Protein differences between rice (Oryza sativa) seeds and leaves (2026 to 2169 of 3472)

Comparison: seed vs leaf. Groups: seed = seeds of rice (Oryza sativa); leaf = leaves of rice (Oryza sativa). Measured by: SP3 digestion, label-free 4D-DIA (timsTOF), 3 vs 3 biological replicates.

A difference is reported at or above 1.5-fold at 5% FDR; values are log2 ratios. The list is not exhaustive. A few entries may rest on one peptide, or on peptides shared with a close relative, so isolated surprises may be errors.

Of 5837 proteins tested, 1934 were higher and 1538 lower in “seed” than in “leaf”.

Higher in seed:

| Symbol | Protein id | Protein | Log2 ratio | Replicates agreeing | q |
| --- | --- | --- | --- | --- | --- |
| Os01g0681200 | A0A0P0V6M8 | Long-chain-fatty-acid--CoA ligase | +1.4 | 3/3 | 4e-06 |
| Os06g0264700 | A0A5S6R9R0 | Acylphosphatase | +1.4 | 3/3 | 0.03 |
| PAO3 | Q7X809 | Polyamine oxidase 3 | +1.4 | 3/3 | 0.0001 |
| OsJ_09367 | A0A8J8YCC8 | cysteine--tRNA ligase | +1.4 | 3/3 | 1e-07 |
| OsJ_16758 | B9FDS9 | Thioesterase domain-containing protein | +1.4 | 3/3 | 0.007 |
| RPS8 | P49199 | Small ribosomal subunit protein eS8 | +1.4 | 3/3 | 5e-07 |
| Os07g0662500 | P29545 | Elongation factor 1-beta | +1.4 | 3/3 | 7e-07 |
| OsJ_25485 | B9FUR1 | Superoxide dismutase | +1.4 | 3/3 | 3e-06 |
| Os02g0523500 | Q6H547 | Ribonuclease | +1.4 | 3/3 | 1e-07 |
| OsJ_13578 | A3AQB5 | Peptidyl-prolyl cis-trans isomerase | +1.4 | 3/3 | 0.0002 |
| SDC1 | Q6ESZ9 | Serine decarboxylase 1 | +1.4 | 3/3 | 0.007 |
| Os02g0169300 | B9EZR6 | Phosphoglycerate kinase | +1.4 | 3/3 | 1e-07 |
| RAN1 | Q7F7I7 | GTP-binding nuclear protein Ran-1 | +1.4 | 3/3 | 1e-06 |
| Os09g0487500 | A0A0P0XNR8 | Os09g0487500 protein | +1.3 | 2/2 | 0.03 |
| RIC2 | P40393 | Ras-related protein RIC2 | +1.3 | 3/3 | 4e-07 |
| Os02g0595800 | A0A0P0VL58 | Eukaryotic translation initiation factor | +1.3 | 3/3 | 2e-05 |
| Os02g0792900 | A0A0P0VQI9 | Os02g0792900 protein | +1.3 | 3/3 | 2e-05 |
| OsJ_11889 | A3AKT9 | Translation initiation factor eIF2B subunit delta | +1.3 | 3/3 | 2e-06 |
| RPL3 | P35684 | Large ribosomal subunit protein uL3 | +1.3 | 3/3 | 5e-07 |
| Os02g0655300 | A3A9R2 | 3-isopropylmalate dehydratase, small subunit-like | +1.3 | 3/3 | 5e-07 |
| Os10g0577000 | Q0IVE0 | Os10g0577000 protein | +1.3 | 3/3 | 0.0001 |
| Os02g0119200 | Q6YUT4 | 4-coumarate--CoA ligase | +1.3 | 3/3 | 2e-06 |
| OsJ_26862 | B9G099 | indole-3-glycerol-phosphate synthase | +1.3 | 3/3 | 5e-07 |
| SC34 | Q0ITS8 | Large ribosomal subunit protein uL16z | +1.3 | 3/3 | 3e-07 |
| Os01g0254900 | A0A8J8YFF6 | Os01g0254900 protein | +1.3 | 3/3 | 9e-06 |
| P0450E05.3-1 | A2ZVM6 | Os09g0512900 protein | +1.3 | 3/3 | 6e-06 |
| Os05g0584200 | A0A0P0WR93 | Late embryogenesis abundant protein | +1.3 | 3/3 | 2e-05 |
| Os09g0569200 | A0A0N7KRA8 | Beta-amylase | +1.3 | 3/3 | 0.0002 |
| LOC_Os11g31680 | Q2R3J9 | Retrotransposon protein, putative, unclassified, expressed | +1.3 | 3/3 | 0.002 |
| Os07g0614500 | Q40680 | Elongation factor 1-delta 1 | +1.3 | 3/3 | 1e-05 |
| OSJNBa0094F01.1 | Q7G7B0 | Ribosomal protein S15 | +1.3 | 3/3 | 3e-06 |
| OSJNBb0081B07.22 | B9F711 | Os03g0822200 protein | +1.3 | 3/3 | 3e-06 |
| P0453E03.109 | A3BN37 | Os07g0661700 protein | +1.3 | 3/3 | 0.0002 |
| Os04g0379900 | Q40731 | Stearoyl-[acyl-carrier-protein] 9-desaturase 5, chloroplastic | +1.3 | 3/3 | 0.0002 |
| Os01g0812900 | A0A0P0V9G5 | Os01g0812900 protein | +1.3 | 3/3 | 2e-05 |
| OAT | Q10G56 | Ornithine aminotransferase, mitochondrial | +1.3 | 3/3 | 2e-07 |
| Os03g0288700 | A3AGV0 | Os03g0288700 protein | +1.3 | 2/2 | 0.002 |
| MIK | Q84R36 | Inositol 3-kinase | +1.3 | 3/3 | 0.002 |
| OJ1135_F06.5 | Q6ZHU5 | DNA/RNA-binding protein Alba-like domain-containing protein | +1.3 | 3/3 | 9e-06 |
| nad4 | Q8HCP7 | NADH-ubiquinone oxidoreductase chain 4 | +1.3 | 3/3 | 0.0001 |
| Os05g0227700 | A0A8J8XM75 | Eukaryotic translation initiation factor 3 subunit L | +1.3 | 3/3 | 1e-05 |
| SPPL1 | Q7G7C7 | Signal peptide peptidase-like 1 | +1.3 | 3/3 | 0.0001 |
| P0708G02.9 | Q9LI34 | Importin-alpha re-exporter | +1.3 | 3/3 | 9e-06 |
| P0655A07.5-2 | A0A0P0X163 | Peptidyl-prolyl cis-trans isomerase | +1.3 | 3/3 | 2e-07 |
| Os07g0456700 | A0A0P0X630 | 1,4-beta-D xylan xylanohydrolase | +1.3 | 3/3 | 0.0001 |
| Os03g0109600 | A3ADC2 | Nascent polypeptide-associated complex subunit beta | +1.3 | 3/3 | 1e-06 |
| LOC_Os03g02514 | Q10SN5 | Hydrolase, alpha/beta fold family protein, expressed | +1.3 | 3/3 | 0.009 |
| VLN5 | Q0J716 | Villin-5 | +1.3 | 3/3 | 2e-07 |
| Os05g0548100 | A0A0P0WQH2 | Os05g0548100 protein | +1.3 | 3/3 | 0.0001 |
| OsJ_32110 | B9G6K0 | Tubulin-specific chaperone D C-terminal domain-containing protein | +1.3 | 3/3 | 9e-06 |
| Os06g0345200 | Q0DCD0 | Os06g0345200 protein | +1.3 | 3/3 | 2e-05 |
| Os10g0579100 | Q0IVC4 | Os10g0579100 protein | +1.3 | 3/3 | 5e-05 |
| Os02g0121000 | B9F261 | glutamate--tRNA ligase | +1.3 | 3/3 | 4e-06 |
| LYP6 | Q69T51 | LysM domain-containing GPI-anchored protein LYP6 | +1.3 | 3/3 | 2e-05 |
| Os03g0818100 | A3AP28 | Multiple inositol polyphosphate phosphatase | +1.3 | 3/3 | 1e-06 |
| Os01g0160100 | A0A0P0UYV9 | pyruvate decarboxylase | +1.3 | 3/3 | 3e-06 |
| Os10g0563700 | A3C7D3 | Nucleoside diphosphate kinase | +1.3 | 3/3 | 9e-07 |
| OJ1669_F01.12-2 | A3A8S8 | 2 coiled coil domains of eukaryotic origin (31.3 kD)-like protein | +1.3 | 3/3 | 0.0007 |
| OSJNBa0043A12.36 | A0A0P0WGF5 | UBX domain-containing protein | +1.3 | 3/3 | 3e-06 |
| OSJNBa0067K08.7 | Q7XUK0 | OSJNBa0067K08.7 protein | +1.3 | 3/3 | 0.0004 |
| OsJ_21610 | B9FTN1 | RRM domain-containing protein | +1.3 | 3/3 | 2e-05 |
| Os01g0736300 | Q942B3 | Glycosyltransferase | +1.3 | 3/3 | 0.0001 |
| Os03g0116500 | A0A8J8XXT2 | Os03g0116500 protein | +1.3 | 3/3 | 4e-06 |
| Os01g0742200 | Q0JJF3 | Elongation factor 2 | +1.3 | 3/3 | 7e-06 |
| CAM3 | Q0JNL7 | Calmodulin-3 | +1.3 | 3/3 | 0.003 |
| Os07g0166600 | C7J524 | Small nuclear ribonucleoprotein-associated protein | +1.3 | 3/3 | 0.0008 |
| OsJ_04681 | B9EW27 | DUF255 domain-containing protein | +1.3 | 3/3 | 2e-05 |
| Os06g0320100 | B9FSZ7 | CDK5 activator-binding protein-like | +1.3 | 3/3 | 1e-06 |
| Os03g0186800 | A0A5S6RAA4 | Os03g0186800 protein | +1.3 | 3/3 | 0.0009 |
| CAM2 | Q6F332 | Calmodulin-2 | +1.3 | 3/3 | 9e-06 |
| FAH | Q6H7M1 | Fumarylacetoacetase | +1.3 | 3/3 | 2e-07 |
| OsJ_22734 | B9FR03 | 1,3-beta-glucan synthase | +1.3 | 3/3 | 0.0001 |

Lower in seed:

| Symbol | Accession | Protein name | Log2 ratio | Replicates agreeing | q |
| --- | --- | --- | --- | --- | --- |
| Os07g0516050 | Q8H4C0 | Os07g0516050 protein | -1.1 | 2/2 | 0.001 |
| Smt1-1 | Q6ZIX2 | Cycloartenol-C-24-methyltransferase 1 | -1.1 | 3/3 | 8e-06 |
| Os05g0578000 | Q0DFP8 | Peroxisomal membrane protein PEX14 | -1.1 | 3/3 | 0.05 |
| Os03g0163100 | B9FBG9 | Os03g0163100 protein | -1.1 | 2/2 | 0.0007 |
| Os03g0563600 | Q0DQS9 | Peroxidase | -1.1 | 3/3 | 0.0007 |
| Os03g0737000 | A0A0P0W2N6 | Os03g0737000 protein | -1.1 | 3/3 | 3e-07 |
| Os06g0650600 | A0A0P0WZU9 | Transmembrane 9 superfamily member | -1.1 | 3/3 | 0.0002 |
| Os06g0728000 | B9FR00 | HMGB1 | -1.1 | 3/3 | 3e-06 |
| RAC6 | Q6ZHA3 | Rac-like GTP-binding protein 6 | -1.1 | 3/3 | 0.02 |
| Os03g0367000 | A0A8J8XD90 | peptidylprolyl isomerase | -1.1 | 3/3 | 0.0001 |
| OPR11 | B9FSC8 | Putative 12-oxophytodienoate reductase 11 | -1.1 | 3/3 | 6e-05 |
| SAPK8 | Q7Y0B9 | Serine/threonine-protein kinase SAPK8 | -1.1 | 3/3 | 3e-05 |
| GME-2 | Q2R1V8 | GDP-mannose 3,5-epimerase 2 | -1.1 | 3/3 | 8e-07 |
| RFC1 | Q2R2B4 | Replication factor C subunit 1 | -1.1 | 3/3 | 0.0004 |
| Os03g0219200 | Q10PW4 | Superoxide dismutase | -1.1 | 3/3 | 0.0005 |
| Os02g0697300 | B9F1Y3 | Os02g0697300 protein | -1.1 | 3/3 | 0.0001 |
| OsJ_18495 | A0A8J8XKF1 | Peptide-methionine (R)-S-oxide reductase | -1.1 | 3/3 | 0.0003 |
| SPPL4 | Q0DWA9 | Signal peptide peptidase-like 4 | -1.1 | 3/3 | 0.01 |
| Os04g0519925 | A0A0P0WCM5 | Os04g0519925 protein | -1.1 | 3/3 | 0.003 |
| Os02g0678400 | B9F1T0 | Os02g0678400 protein | -1.1 | 3/3 | 0.0003 |
| CHLI | Q53RM0 | Magnesium-chelatase subunit ChlI, chloroplastic | -1.1 | 3/3 | 2e-06 |
| ATPB | Q01859 | ATP synthase subunit beta, mitochondrial | -1.1 | 3/3 | 4e-07 |
| AMI1 | Q7XTK3 | Amidase 1 | -1.1 | 3/3 | 1e-05 |
| UGD3 | Q9AUV6 | UDP-glucose 6-dehydrogenase 3 | -1.1 | 3/3 | 4e-07 |
| OsJ_25789 | B9FYQ4 | Non-lysosomal glucosylceramidase | -1.1 | 3/3 | 3e-05 |
| Os01g0762400 | A0A0P0V8I5 | Mitochondrial import inner membrane translocase subunit TIM50 | -1.1 | 3/3 | 0.0005 |
| OsJ_36349 | B9GDI1 | shikimate dehydrogenase (NADP(+)) | -1.1 | 3/3 | 7e-06 |
| Os06g0664300 | A0A0P0WZU8 | Os06g0664300 protein | -1.1 | 3/3 | 3e-05 |
| Os04g0320700 | Q7F9P0 | Glycosyltransferase | -1.1 | 2/2 | 0.002 |
| Os05g0361200 | Q0DIV0 | Ferrochelatase-2, chloroplastic | -1.1 | 2/2 | 0.007 |
| OJ1113_G05.18-1 | B9F4T5 | Lipase-like | -1.1 | 3/3 | 0.0001 |
| OJ1288_D09.22 | A0A0P0VJB5 | Ras-GTPase-activating protein binding protein 1 | -1.1 | 3/3 | 1e-06 |
| OsJ_10567 | A0A8J8Y5N3 | Uncharacterized protein | -1.1 | 2/2 | 0.002 |
| OsJ_21163 | A3BB83 | Uncharacterized protein | -1.1 | 2/2 | 0.0009 |
| Os01g0227200 | A0A0P0UZX8 | non-specific serine/threonine protein kinase | -1.1 | 2/2 | 0.0003 |
| Os06g0165800 | A0A0P0WTG9 | caffeoyl-CoA O-methyltransferase | -1.1 | 2/2 | 0.0004 |
| Os01g0739000 | A0A979HJ05 | Mitochondrial processing peptidase | -1.1 | 3/3 | 3e-06 |
| OSJNBb0022I16.5 | Q94GG9 | alanine--tRNA ligase | -1.1 | 3/3 | 0.02 |
| Os01g0197200 | Q5QMN3 | DEAD-box ATP-dependent RNA helicase 20 | -1.1 | 3/3 | 4e-05 |
| OSJNBa0042H09.8 | A0A5S6R8I3 | Agenet domain-containing protein | -1.1 | 3/3 | 0.003 |
| OsJ_31562 | B9G5T1 | non-specific serine/threonine protein kinase | -1.1 | 3/3 | 6e-05 |
| SERK2 | Q7XV05 | LRR receptor kinase SERK2 | -1.1 | 3/3 | 2e-05 |
| OsJ_08979 | A3ACY9 | Uncharacterized protein | -1.1 | 3/3 | 0.0009 |
| Os01g0251100 | A0A8J8YFM9 | Os01g0251100 protein | -1.1 | 3/3 | 0.01 |
| CARM1 | Q7XI75 | Probable histone-arginine methyltransferase CARM1 | -1.1 | 3/3 | 5e-06 |
| Os01g0219000 | A0A0P0UZW7 | Os01g0219000 protein | -1.1 | 3/3 | 0.0004 |
| Os05g0218400 | A0A0N7KKC7 | non-specific serine/threonine protein kinase | -1.1 | 3/3 | 9e-05 |
| Os03g0248600 | B9F6S8 | phosphopyruvate hydratase | -1.1 | 3/3 | 7e-05 |
| Os12g0611200 | Q0ILZ4 | DEAD-box ATP-dependent RNA helicase 9 | -1.1 | 3/3 | 0.004 |
| CYP71P1 | Q2QUC5 | Tryptamine 5-hydroxylase | -1.1 | 3/3 | 0.03 |
| ACLA-2 | Q2QZ86 | ATP-citrate synthase alpha chain protein 2 | -1.1 | 3/3 | 8e-05 |
| OsJ_19479 | B9FHV7 | Uncharacterized protein | -1.1 | 2/2 | 0.005 |
| spdSyn3 | B3GPG7 | Spermidine synthase 3 | -1.1 | 3/3 | 2e-05 |
| OsJ_09894 | B9F658 | mitochondrial processing peptidase | -1.1 | 3/3 | 4e-07 |
| OsJ_05291 | B9F2L5 | Uncharacterized protein | -1.1 | 3/3 | 0.007 |
| Os04g0617600 | A0A0P0WF63 | Peroxisomal ATPase PEX6 | -1.1 | 2/2 | 0.006 |
| OsJ_33908 | B9GAQ2 | Bifunctional dihydrofolate reductase-thymidylate synthase | -1.1 | 3/3 | 0.0003 |
| P0683C09.118 | A3BJU9 | Auxin-regulated protein-like | -1.1 | 3/3 | 0.001 |
| OsJ_31765 | B9G623 | START domain-containing protein | -1.1 | 3/3 | 0.01 |
| P0479C08.106 | A0A5S6R6U8 | High mobility group I/Y (HMGI/Y protein) | -1.1 | 3/3 | 0.03 |
| Os01g0269000 | B9EV50 | hydroxymethylglutaryl-CoA lyase | -1.1 | 3/3 | 7e-05 |
| Os03g0773800 | Q0DN55 | Malate dehydrogenase | -1.1 | 3/3 | 0.0005 |
| FTSH8 | Q0DHL4 | ATP-dependent zinc metalloprotease FTSH 8, mitochondrial | -1.1 | 3/3 | 3e-06 |
| Os01g0907300 | A0A0P0VBV8 | Os01g0907300 protein | -1.1 | 3/3 | 0.0001 |
| Os05g0515700 | A0A0P0WPS1 | Os05g0515700 protein | -1.1 | 2/2 | 0.002 |
| PPT1 | Q69VR7 | Phosphoenolpyruvate/phosphate translocator 1, chloroplastic | -1.1 | 3/3 | 3e-05 |
| Os09g0467100 | A0A0P0XN09 | phosphoribosylaminoimidazolesuccinocarboxamide synthase | -1.1 | 3/3 | 2e-05 |
| OsJ_29312 | B9G3I1 | Uncharacterized protein | -1.1 | 3/3 | 2e-06 |
| Os01g0627500 | A0A0P0V5H6 | Cytochrome P450-like | -1.1 | 2/2 | 0.002 |
| OJ1127_E01.125 | Q0D539 | Heterogeneous nuclear ribonucleoprotein A1 | -1.1 | 3/3 | 0.0005 |
| Os01g0709400 | A0A0P0V787 | Os01g0709400 protein | -1.1 | 3/3 | 4e-06 |
| P0697C12.21-1 | A0A0P0V471 | Os01g0565600 protein | -1.1 | 3/3 | 0.0002 |